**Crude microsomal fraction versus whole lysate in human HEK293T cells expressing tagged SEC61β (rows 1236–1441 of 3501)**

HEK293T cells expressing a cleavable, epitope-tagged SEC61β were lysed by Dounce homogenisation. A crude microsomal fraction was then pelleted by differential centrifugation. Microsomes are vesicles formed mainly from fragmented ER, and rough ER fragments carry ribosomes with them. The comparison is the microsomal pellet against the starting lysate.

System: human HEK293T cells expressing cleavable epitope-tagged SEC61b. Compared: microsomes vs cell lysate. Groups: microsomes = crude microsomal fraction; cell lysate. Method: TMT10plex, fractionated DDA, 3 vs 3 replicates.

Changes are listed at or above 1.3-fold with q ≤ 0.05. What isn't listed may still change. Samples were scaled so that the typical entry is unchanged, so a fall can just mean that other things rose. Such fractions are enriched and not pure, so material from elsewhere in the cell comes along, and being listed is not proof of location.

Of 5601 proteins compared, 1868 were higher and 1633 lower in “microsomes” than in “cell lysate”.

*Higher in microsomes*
* PDIA5  2.3-fold, 3/3 agree
* CHRNA5  2.3-fold, 3/3 agree
* FAM3C  2.3-fold, 3/3 agree
* RETREG3  2.3-fold, 3/3 agree
* SRPK2  2.3-fold, 3/3 agree
* MYDGF  2.3-fold, 3/3 agree
* SLC12A9  2.3-fold, 3/3 agree
* GAR1  2.3-fold, 3/3 agree
* USPL1  2.3-fold, 3/3 agree
* GON4L  2.3-fold, 3/3 agree
* CYB5R3  2.3-fold, 3/3 agree
* FAM241A  2.3-fold, 3/3 agree
* FBL  2.3-fold, 3/3 agree
* NPAT  2.3-fold, 3/3 agree
* P4HB  2.3-fold, 3/3 agree
* P3H1  2.3-fold, 3/3 agree
* LDAH  2.3-fold, 3/3 agree
* CYP2S1  2.3-fold, 3/3 agree
* RAB9A  2.3-fold, 3/3 agree
* LAMTOR2  2.3-fold, 3/3 agree
* TENT4B  2.3-fold, 3/3 agree
* NLE1  2.3-fold, 3/3 agree
* SPICE1  2.3-fold, 3/3 agree
* GXYLT1  2.2-fold, 3/3 agree
* ZNF407  2.2-fold, 3/3 agree
* DHCR24  2.2-fold, 3/3 agree
* PGRMC1  2.2-fold, 3/3 agree
* SSR3  2.2-fold, 3/3 agree
* TSPAN3  2.2-fold, 3/3 agree
* GEMIN5  2.2-fold, 3/3 agree
* SART3  2.2-fold, 3/3 agree
* ZC3HAV1  2.2-fold, 3/3 agree
* ACAA1  2.2-fold, 3/3 agree
* SEC61A1  2.2-fold, 3/3 agree
* MFSD9  2.2-fold, 3/3 agree
* HSD17B4  2.2-fold, 3/3 agree
* GNPAT  2.2-fold, 3/3 agree
* CD63  2.2-fold, 3/3 agree
* MIA3  2.2-fold, 3/3 agree
* TAP1  2.2-fold, 3/3 agree
* EMC4  2.2-fold, 3/3 agree
* ALG1  2.2-fold, 3/3 agree
* PEX11B  2.2-fold, 3/3 agree
* RAB10  2.2-fold, 3/3 agree
* RRP15  2.2-fold, 3/3 agree
* SLC27A4  2.2-fold, 3/3 agree
* P4HA1  2.2-fold, 3/3 agree
* ACOX1  2.2-fold, 3/3 agree
* ATP2A2  2.2-fold, 3/3 agree
* CNPY2  2.2-fold, 3/3 agree
* RRBP1  2.2-fold, 3/3 agree
* ESYT2  2.2-fold, 3/3 agree
* LAMTOR3  2.2-fold, 3/3 agree
* NCEH1  2.2-fold, 3/3 agree
* PUM3  2.2-fold, 3/3 agree
* SCAMP2  2.2-fold, 3/3 agree
* CRYBG3  2.2-fold, 3/3 agree
* SERINC3  2.2-fold, 3/3 agree
* DPY19L4  2.2-fold, 3/3 agree
* ZNF142  2.2-fold, 3/3 agree
* RABL3  2.2-fold, 3/3 agree
* NSDHL  2.2-fold, 3/3 agree
* DIPK2A  2.2-fold, 3/3 agree
* KNL1  2.2-fold, 3/3 agree
* DDX18  2.2-fold, 3/3 agree
* RAB11B  2.2-fold, 3/3 agree
* LRP1  2.2-fold, 3/3 agree
* EMC7  2.2-fold, 3/3 agree
* TXNDC5  2.2-fold, 3/3 agree
* PRKCD  2.2-fold, 3/3 agree
* EOGT  2.2-fold, 3/3 agree
* RAB11A  2.2-fold, 3/3 agree
* SLC33A1  2.2-fold, 3/3 agree
* FGFR1OP2  2.2-fold, 3/3 agree
* TMX1  2.2-fold, 3/3 agree
* CLMN  2.2-fold, 3/3 agree
* UXS1  2.2-fold, 3/3 agree
* RDH11  2.2-fold, 3/3 agree
* SLC6A15  2.2-fold, 3/3 agree
* CERS6  2.2-fold, 3/3 agree
* PEX14  2.2-fold, 3/3 agree
* CTCF  2.2-fold, 3/3 agree
* TM9SF4  2.2-fold, 3/3 agree
* TEDC1  2.2-fold, 3/3 agree
* TMEM128  2.2-fold, 3/3 agree
* POGLUT3  2.2-fold, 3/3 agree
* SNAP29  2.2-fold, 3/3 agree
* PLRG1  2.2-fold, 3/3 agree
* BUD31  2.2-fold, 3/3 agree
* MBOAT7  2.2-fold, 3/3 agree
* RRP8  2.2-fold, 3/3 agree
* PKD2  2.2-fold, 3/3 agree
* DNAJC25  2.2-fold, 3/3 agree
* SLC39A7  2.2-fold, 3/3 agree
* GPX8  2.2-fold, 3/3 agree
* SKIC2  2.2-fold, 3/3 agree
* SCD5  2.2-fold, 3/3 agree
* QSOX1  2.2-fold, 3/3 agree
* HSD17B7  2.2-fold, 3/3 agree
* ZDHHC13  2.2-fold, 3/3 agree
* NXPH4  2.2-fold, 3/3 agree
* ERN1  2.2-fold, 3/3 agree
* EMC8  2.2-fold, 3/3 agree

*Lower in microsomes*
* MCMBP  1.8-fold, 3/3 agree
* KLHL11  1.8-fold, 3/3 agree
* NSMCE4A  1.8-fold, 3/3 agree
* HELLS  1.8-fold, 3/3 agree
* IBA57  1.8-fold, 3/3 agree
* TSC22D2  1.8-fold, 3/3 agree
* SH3GLB1  1.8-fold, 3/3 agree
* TMED8  1.8-fold, 3/3 agree
* CAMK1  1.8-fold, 3/3 agree
* RSRC2  1.8-fold, 3/3 agree
* LIG1  1.8-fold, 3/3 agree
* NUDT16L1  1.8-fold, 3/3 agree
* AARS1  1.8-fold, 3/3 agree
* TDRD7  1.8-fold, 3/3 agree
* GTF2F1  1.8-fold, 3/3 agree
* CTR9  1.8-fold, 3/3 agree
* NDUFA6  1.8-fold, 3/3 agree
* USP47  1.8-fold, 3/3 agree
* TOPBP1  1.8-fold, 3/3 agree
* RWDD4  1.8-fold, 3/3 agree
* KDM2A  1.8-fold, 3/3 agree
* PATJ  1.8-fold, 3/3 agree
* JMJD6  1.8-fold, 3/3 agree
* CLIP1  1.8-fold, 3/3 agree
* PGAM1  1.8-fold, 3/3 agree
* DFFB  1.8-fold, 3/3 agree
* FTO  1.8-fold, 3/3 agree
* RBM25  1.8-fold, 3/3 agree
* MRPL37  1.8-fold, 3/3 agree
* DNAJC7  1.8-fold, 3/3 agree
* APRT  1.8-fold, 3/3 agree
* MRPL45  1.8-fold, 3/3 agree
* UCHL3  1.8-fold, 3/3 agree
* RPS6KA1  1.8-fold, 3/3 agree
* MSH2  1.8-fold, 3/3 agree
* PPA2  1.8-fold, 3/3 agree
* MRPS18A  1.8-fold, 3/3 agree
* EEF2K  1.8-fold, 3/3 agree
* ARHGAP35  1.8-fold, 3/3 agree
* TES  1.8-fold, 3/3 agree
* MAIP1  1.8-fold, 3/3 agree
* RBFA  1.8-fold, 3/3 agree
* TBC1D2B  1.8-fold, 3/3 agree
* XPOT  1.8-fold, 3/3 agree
* NAE1  1.8-fold, 3/3 agree
* TRIM33  1.8-fold, 3/3 agree
* ACAD9  1.8-fold, 3/3 agree
* RABGAP1  1.8-fold, 3/3 agree
* DPH5  1.8-fold, 3/3 agree
* PAPOLA  1.8-fold, 3/3 agree
* VTA1  1.8-fold, 3/3 agree
* FAHD2A  1.8-fold, 3/3 agree
* LAMA5  1.8-fold, 3/3 agree
* ABCF1  1.8-fold, 3/3 agree
* TLE3  1.8-fold, 3/3 agree
* AK4  1.8-fold, 3/3 agree
* PSTPIP2  1.8-fold, 3/3 agree
* DNM3  1.8-fold, 3/3 agree
* DDT  1.8-fold, 3/3 agree
* XIAP  1.8-fold, 3/3 agree
* MRPL3  1.8-fold, 3/3 agree
* HSPBP1  1.8-fold, 3/3 agree
* SREK1  1.8-fold, 3/3 agree
* CTBP1  1.8-fold, 3/3 agree
* METTL6  1.8-fold, 3/3 agree
* RNASEH2C  1.8-fold, 3/3 agree
* CREBBP  1.7-fold, 3/3 agree
* ATXN3  1.7-fold, 3/3 agree
* ALKBH4  1.7-fold, 3/3 agree
* TAGLN2  1.7-fold, 3/3 agree
* SWAP70  1.7-fold, 3/3 agree
* NUDCD2  1.7-fold, 3/3 agree
* GSS  1.7-fold, 3/3 agree
* PCNA  1.7-fold, 3/3 agree
* PDS5B  1.7-fold, 3/3 agree
* ZBTB14  1.7-fold, 3/3 agree
* IPO8  1.7-fold, 3/3 agree
* PDHX  1.7-fold, 3/3 agree
* SAMHD1  1.7-fold, 3/3 agree
* SH3BGRL  1.7-fold, 3/3 agree
* EPS15L1  1.7-fold, 3/3 agree
* NOA1  1.7-fold, 3/3 agree
* HARS2  1.7-fold, 3/3 agree
* CDKN2C  1.7-fold, 3/3 agree
* GINS3  1.7-fold, 3/3 agree
* LATS1  1.7-fold, 3/3 agree
* API5  1.7-fold, 3/3 agree
* TJP1  1.7-fold, 3/3 agree
* GPD2  1.7-fold, 3/3 agree
* ATRX  1.7-fold, 3/3 agree
* NDUFV1  1.7-fold, 3/3 agree
* FEN1  1.7-fold, 3/3 agree
* RIPK1  1.7-fold, 3/3 agree
* NUP43  1.7-fold, 3/3 agree
* SLK  1.7-fold, 3/3 agree
* SH3GL1  1.7-fold, 3/3 agree
* KIF2C  1.7-fold, 3/3 agree
* C9orf40  1.7-fold, 3/3 agree
* RNGTT  1.7-fold, 3/3 agree
* CPSF6  1.7-fold, 3/3 agree
* MTHFS  1.7-fold, 3/3 agree
* MRPL38  1.7-fold, 3/3 agree
* GRHPR  1.7-fold, 3/3 agree